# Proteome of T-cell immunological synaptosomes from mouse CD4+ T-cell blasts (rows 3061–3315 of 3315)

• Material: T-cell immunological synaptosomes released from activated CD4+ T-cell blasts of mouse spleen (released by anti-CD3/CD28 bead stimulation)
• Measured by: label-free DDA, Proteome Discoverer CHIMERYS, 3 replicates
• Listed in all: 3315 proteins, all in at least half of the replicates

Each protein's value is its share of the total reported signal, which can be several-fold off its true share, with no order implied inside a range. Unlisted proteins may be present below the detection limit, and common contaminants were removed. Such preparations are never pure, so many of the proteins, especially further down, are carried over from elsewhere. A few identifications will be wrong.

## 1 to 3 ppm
Aaas [P58742]: annotated in: nucleus and nuclear pore complex; Acot9 [Q9R0X4]: annotated in: mitochondrion; Acvr1b [Q61271]: annotated in: cell membrane; Acyp1 [P56376]; Afg2a [Q3UMC0]: annotated in: cytoplasm and mitochondrion; Angel2 [Q8K1C0]; Anks1a [P59672]: annotated in: cytoplasm and cell projection; Ap3m1 [Q9JKC8]: annotated in: Golgi and cytoplasmic vesicle membrane; Arap1 [Q4LDD4]: annotated in: cytoplasm and Golgi; Arf2 [Q8BSL7]: annotated in: Golgi; Arfgap1 [Q9EPJ9]: annotated in: cytoplasm and Golgi; Arl15 [Q8BGR6]; Arl4c [P61208]: annotated in: cell projection and filopodium; Arl5a [Q80ZU0]; Armc10 [Q9D0L7]: annotated in: endoplasmic reticulum and mitochondrion; Atg5 [Q99J83]: annotated in: cytoplasm and preautophagosomal structure membrane; Bag1 [Q60739]: annotated in: nucleus and cytoplasm; Bcl2 [P10417]: annotated in: mitochondrion and nucleus; Bcr [Q6PAJ1]: annotated in: postsynaptic density and cell projection; C4b [P01029]: annotated in: secreted and cell surface; Ccnyl1 [D3YUJ3]: annotated in: cell membrane; Cd160 [O88875]: annotated in: cell membrane and secreted; Cdipt [Q8VDP6]: annotated in: endoplasmic reticulum and cell membrane; Celf1 [P28659]: annotated in: nucleus and cytoplasm; Cept1 [Q8BGS7]: annotated in: endoplasmic reticulum and nucleus.
Clcn4 [Q61418]: annotated in: early endosome membrane and late endosome membrane; Cln5 [Q3UMW8]: annotated in: lysosome and membrane; Cltb [Q6IRU5]: annotated in: cytoplasmic vesicle membrane and membrane; Col6a1 [Q04857]: annotated in: secreted and extracellular space; Cryl1 [Q99KP3]: annotated in: cytoplasm; Cwf19l1 [Q8CI33]; Cyb5r1 [Q9DB73]: annotated in: membrane; Cybc1 [Q3TYS2]: annotated in: endoplasmic reticulum; Derpc [P0CG14]: annotated in: nucleus; Dgkz [Q80UP3]: annotated in: nucleus and cytoplasm; Dhrs7b [Q99J47]: annotated in: endoplasmic reticulum; Dis3 [Q9CSH3]: annotated in: cytoplasm and nucleus; Eef2kmt [Q3UZW7]: annotated in: cytoplasm; Eif2d [Q61211]: annotated in: cytoplasm; Eif4e3 [Q9DBB5]; Entpd5 [Q9WUZ9]: annotated in: endoplasmic reticulum and secreted; Ephb2 [P54763]: annotated in: cell membrane and cell projection; Etfdh [Q921G7]: annotated in: mitochondrion; Faim [Q9WUD8]: annotated in: cytoplasm; Fam110a [Q8R184]: annotated in: cytoplasm and cytoskeleton; Fam111a [Q9D2L9]: annotated in: nucleus and chromosome; Fam50a [Q9WV03]: annotated in: nucleus; Fau [P62862]: annotated in: nucleus and cytoplasm; Fbxo21 [Q8VDH1]; Fbxo28 [Q8BIG4]: annotated in: chromosome and centromere.
Fis1 [Q9CQ92]: annotated in: mitochondrion and peroxisome; Fut8 [Q9WTS2]: annotated in: Golgi; Gale [Q8R059]; Gcdh [Q60759]: annotated in: mitochondrion; Get4 [Q9D1H7]: annotated in: cytoplasm and cytosol; Gmpr2 [Q99L27]; Golph3l [Q8R088]: annotated in: Golgi; Gosr1 [O88630]: annotated in: Golgi; Grwd1 [Q810D6]: annotated in: nucleus and nucleolus; Gtf3c5 [Q8R2T8]: annotated in: nucleus; Gys1 [Q9Z1E4]; Hagh [Q99KB8]: annotated in: mitochondrion and cytoplasm; Heatr6 [Q6P1G0]; Hexa [P29416]: annotated in: lysosome; Hip1r [Q9JKY5]: annotated in: cytoplasm and perinuclear region; Hsdl2 [Q2TPA8]: annotated in: peroxisome and mitochondrion; Ikbkg [O88522]: annotated in: cytoplasm and nucleus; Iqsec1 [Q8R0S2]: annotated in: cytoplasm and nucleus; Irf2 [P23906]: annotated in: nucleus; Irf8 [P23611]: annotated in: nucleus and cytoplasm; Ivd [Q9JHI5]: annotated in: mitochondrion; Kdm2a [P59997]: annotated in: nucleus and nucleoplasm; Kif2c [Q922S8]: annotated in: cytoplasm and cytoskeleton; Kti12 [Q9D1R2]; Lrrk1 [Q3UHC2]: annotated in: cytoplasm and cell membrane.
LRWD1 [Q8BUI3]: annotated in: nucleus and chromosome; Lsm12 [Q9D0R8]: annotated in: cytoplasm; Lsm14a [Q8K2F8]: annotated in: cytoplasm and p-body; Mcm10 [Q0VBD2]: annotated in: nucleus; Mesd [Q9ERE7]: annotated in: endoplasmic reticulum; Mfsd5 [Q921Y4]: annotated in: cell membrane; Mphosph10 [Q810V0]: annotated in: nucleus and nucleolus; Mrpl58 [Q8R035]: annotated in: mitochondrion; Mrps30 [Q9D0G0]: annotated in: mitochondrion; Mta3 [Q924K8]: annotated in: nucleus and cytoplasm; Myef2 [Q8C854]: annotated in: nucleus; Ncf1 [Q09014]: annotated in: cytoplasm and cytosol; Ndufb7 [Q9CR61]: annotated in: mitochondrion; Nfkbid [Q2TB02]: annotated in: nucleus; Nit1 [Q8VDK1]: annotated in: mitochondrion and cytoplasm; Noc3l [Q8VI84]: annotated in: nucleus and nucleolus; Nrbp1 [Q99J45]: annotated in: cytoplasm and cell cortex; Ntpcr [Q9CQA9]; Nup133 [Q8R0G9]: annotated in: nucleus and nuclear pore complex; Nxn [P97346]: annotated in: cytoplasm and cytosol; Obp1a [Q9D3H2]: annotated in: secreted; P2ry1 [P49650]: annotated in: cell membrane; Parn [Q8VDG3]: annotated in: nucleus and cytoplasm; Parp4 [E9PYK3]: annotated in: cytoplasm and nucleus; Pccb [Q99MN9]: annotated in: mitochondrion.
Pcif1 [P59114]: annotated in: nucleus; Pde12 [Q3TIU4]: annotated in: mitochondrion; Pes1 [Q9EQ61]: annotated in: nucleus and nucleolus; Pex14 [Q9R0A0]: annotated in: peroxisome; Pgm2 [Q7TSV4]: annotated in: cytoplasm and cytosol; Phc2 [Q9QWH1]: annotated in: nucleus; Plekhb2 [Q9QZC7]: annotated in: recycling endosome membrane; Pnn [O35691]: annotated in: nucleus and cell junction; Ppcs [Q8VDG5]; Ppme1 [Q8BVQ5]; Ppt1 [O88531]: annotated in: lysosome and secreted; Psip1 [Q99JF8]: annotated in: nucleus; Ptgr2 [Q8VDQ1]: annotated in: cytoplasm; Pts [Q9R1Z7]; Rab11fip1 [Q9D620]: annotated in: recycling endosome and cytoplasmic vesicle; Rab3gap1 [Q80UJ7]: annotated in: cytoplasm and endoplasmic reticulum; Rbm19 [Q8R3C6]: annotated in: nucleus and nucleolus; Rbms1 [Q91W59]: annotated in: nucleus; Rpp14 [Q9CQH8]: annotated in: nucleus and nucleolus; Rps19bp1 [Q8C6B9]: annotated in: nucleus and nucleolus; Rps6ka5 [Q8C050]: annotated in: nucleus; Rrp7a [Q9D1C9]: annotated in: nucleus and nucleolus; Rrp9 [Q91WM3]: annotated in: nucleus and nucleolus; S100a4 [P07091]: annotated in: secreted and nucleus; Saal1 [Q9D2C2]: annotated in: nucleus.
Samd9l [Q69Z37]: annotated in: early endosome and mitochondrion; Sarnp [Q9D1J3]: annotated in: nucleus; Sh2b1 [Q91ZM2]: annotated in: cytoplasm and membrane; Shq1 [Q7TMX5]: annotated in: cytoplasm and cytosol; Sidt1 [Q6AXF6]: annotated in: membrane; Slc25a22 [Q9D6M3]: annotated in: mitochondrion; Smarcb1 [Q9Z0H3]: annotated in: nucleus; Smyd3 [Q9CWR2]: annotated in: cytoplasm and nucleus; Smyd5 [Q3TYX3]: annotated in: cytoplasm; Snrnp27 [Q8K194]: annotated in: nucleus; Sp100 [O35892]: annotated in: nucleus and pml body; Spast [Q9QYY8]: annotated in: membrane and endoplasmic reticulum; Spryd4 [Q91WK1]; Srsf4 [Q8VE97]: annotated in: nucleus; Ssu72 [Q9CY97]: annotated in: nucleus and cytoplasm; Strn3 [Q9ERG2]: annotated in: cytoplasm and membrane; Supv3l1 [Q80YD1]: annotated in: nucleus and mitochondrion; Syne1 [Q6ZWR6]: annotated in: nucleus and cytoplasm; Tbc1d2b [Q3U0J8]: annotated in: early endosome; Thada [A8C756]; Them6 [Q80ZW2]: annotated in: secreted; Tjp2 [Q9Z0U1]: annotated in: cell junction and adherens junction; Tmem201 [A2A8U2]: annotated in: nucleus; Tmem94 [Q7TSH8]: annotated in: endoplasmic reticulum; Trim25 [Q61510]: annotated in: cytoplasm and stress granule.
Trim34a [Q99PP6]: annotated in: cytoplasm and mitochondrion; Trnt1 [Q8K1J6]: annotated in: mitochondrion and cytoplasm; Tsfm [Q9CZR8]: annotated in: mitochondrion; Tube1 [Q9D6T1]: annotated in: cytoplasm and cytoskeleton; Ubr1 [O70481]: annotated in: cytoplasm and cytosol; Usp15 [Q8R5H1]: annotated in: cytoplasm and nucleus; Usp3 [Q91W36]: annotated in: nucleus and cytoplasm; Utp14a [Q640M1]: annotated in: nucleus and nucleolus; Vcpip1 [Q8CDG3]: annotated in: nucleus and cytoplasm; Vma21 [Q78T54]: annotated in: endoplasmic reticulum and cytoplasmic vesicle; Washc4 [Q3UMB9]: annotated in: early endosome; Xpo6 [Q924Z6]: annotated in: nucleus and cytoplasm; Ythdf2 [Q91YT7]: annotated in: cytoplasm and cytosol; Zbtb8os [Q505B7]; Zdhhc13 [Q9CWU2]: annotated in: Golgi and cytoplasmic vesicle membrane; Zwint [Q9CQU5]: annotated in: nucleus and chromosome; Zzef1 [Q5SSH7].

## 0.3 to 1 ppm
Acot11 [Q8VHQ9]: annotated in: mitochondrion and cytoplasm; Adck1 [Q9D0L4]: annotated in: mitochondrion; Apoo [Q9DCZ4]: annotated in: mitochondrion and endoplasmic reticulum; Arhgef18 [Q6P9R4]: annotated in: cytoplasm and cytoskeleton; Arl13b [Q640N2]: annotated in: cell projection and cilium membrane; Armt1 [A6H630]; Atl2 [Q6PA06]: annotated in: endoplasmic reticulum; Atp6v1f [Q9D1K2]: annotated in: cytoplasmic vesicle and secretory vesicle; Carnmt1 [Q80UY1]: annotated in: cytoplasm and cytosol; Cds2 [Q99L43]: annotated in: endoplasmic reticulum; Cert1 [Q9EQG9]: annotated in: cytoplasm and Golgi; Ciao2b [Q9D187]: annotated in: nucleus and cytoplasm; Colgalt1 [Q8K297]: annotated in: endoplasmic reticulum; Commd10 [Q8JZY2]: annotated in: cytoplasm and nucleus; Ctnnbl1 [Q9CWL8]: annotated in: nucleus; Cyb5r4 [Q3TDX8]: annotated in: endoplasmic reticulum; Dcaf8 [Q8N7N5]: annotated in: nucleus and cytoplasm; Ddx20 [Q9JJY4]: annotated in: cytoplasm and nucleus; Decr1 [Q9CQ62]: annotated in: mitochondrion; Dok1 [P97465]: annotated in: cytoplasm and nucleus; DSCC1 [Q14AI0]: annotated in: nucleus; Eea1 [Q8BL66]: annotated in: cytoplasm and early endosome membrane; Emc3 [Q99KI3]: annotated in: endoplasmic reticulum.
Epg5 [Q80TA9]: annotated in: cytoplasm and perinuclear region; Gnl1 [P36916]; Gtf3c4 [Q8BMQ2]: annotated in: nucleus; Heatr5b [Q8C547]: annotated in: cytoplasm and perinuclear region; Inpp1 [P49442]; Ints1 [Q6P4S8]: annotated in: nucleus; Ipo8 [Q7TMY7]: annotated in: cytoplasm and nucleus; Itga2b [Q9QUM0]: annotated in: membrane; Itm2a [Q61500]: annotated in: membrane; Klhl25 [Q8R2P1]; Lsg1 [Q3UM18]: annotated in: cytoplasm and endoplasmic reticulum; Mdc1 [Q5PSV9]: annotated in: nucleus and chromosome; Mms19 [Q9D071]: annotated in: nucleus and cytoplasm; Mrpl24 [Q9CQ06]: annotated in: mitochondrion; Msmo1 [Q9CRA4]: annotated in: endoplasmic reticulum; Ndufb6 [Q3UIU2]: annotated in: mitochondrion; Ndufs7 [Q9DC70]: annotated in: mitochondrion; Nhp2 [Q9CRB2]: annotated in: nucleus and nucleolus; Nip7 [Q9CXK8]: annotated in: nucleus and nucleolus; Nle1 [Q8VEJ4]: annotated in: nucleus and nucleolus; Nol10 [Q5RJG1]: annotated in: nucleus and nucleolus; Nol9 [Q3TZX8]: annotated in: nucleus and nucleolus; Nr4a1 [P12813]: annotated in: nucleus and cytoplasm.
Otud7b [B2RUR8]: annotated in: cytoplasm and nucleus; Parp2 [O88554]: annotated in: nucleus and chromosome; Pck2 [Q8BH04]: annotated in: mitochondrion; Pdcd2 [P46718]: annotated in: nucleus; Pfkm [P47857]: annotated in: cytoplasm and cell projection; Pnpt1 [Q8K1R3]: annotated in: cytoplasm and mitochondrion; Polr2c [P97760]: annotated in: nucleus; Prune1 [Q8BIW1]: annotated in: cytoplasm and nucleus; Ptcd2 [Q8R3K3]: annotated in: mitochondrion; Pus1 [Q9WU56]: annotated in: nucleus and cytoplasm; Rragc [Q99K70]: annotated in: cytoplasm and nucleus; Sec16a [E9QAT4]: annotated in: endoplasmic reticulum and Golgi; Skic3 [F8VPK0]: annotated in: cytoplasm and nucleus; Stk38l [Q7TSE6]: annotated in: cytoplasm and cytoskeleton; Tab1 [Q8CF89]: annotated in: cytoplasm and cytosol; Tex30 [Q3TUU5]; Thoc3 [Q8VE80]: annotated in: nucleus; Tial1 [P70318]: annotated in: nucleus and cytoplasm; Tkfc [Q8VC30]; Tlk1 [Q8C0V0]: annotated in: nucleus; Tmem14c [Q9CQN6]: annotated in: mitochondrion; Tom1l2 [Q5SRX1]; Tubb1 [A2AQ07]: annotated in: cytoplasm and cytoskeleton.
Txndc12 [Q9CQU0]: annotated in: endoplasmic reticulum; Ubash3b [Q8BGG7]: annotated in: cytoplasm and nucleus; Urb1 [Q571H0]: annotated in: nucleus and nucleolus; Znf76 [Q8BMU0]: annotated in: nucleus.

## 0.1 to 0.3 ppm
Atp6ap1 [Q9R1Q9]: annotated in: endoplasmic reticulum and cytoplasmic vesicle; Churc1 [Q6DG52]; Ercc3 [P49135]: annotated in: nucleus; Gpr55 [Q3UJF0]: annotated in: cell membrane; Ifrd2 [Q9D8U0]; Ireb2 [Q811J3]: annotated in: cytoplasm; Lax1 [Q8BHB3]: annotated in: cell membrane; Lpcat3 [Q91V01]: annotated in: endoplasmic reticulum; Med17 [Q8VCD5]: annotated in: nucleus; Raf1 [Q99N57]: annotated in: cytoplasm and cell membrane; Stk25 [Q9Z2W1]: annotated in: cytoplasm and Golgi; Tom1 [O88746]: annotated in: cytoplasm and endosome membrane; Tubgcp3 [P58854]: annotated in: cytoplasm and cytoskeleton.

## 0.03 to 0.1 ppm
Galt [Q03249]; Zdhhc3 [Q8R173].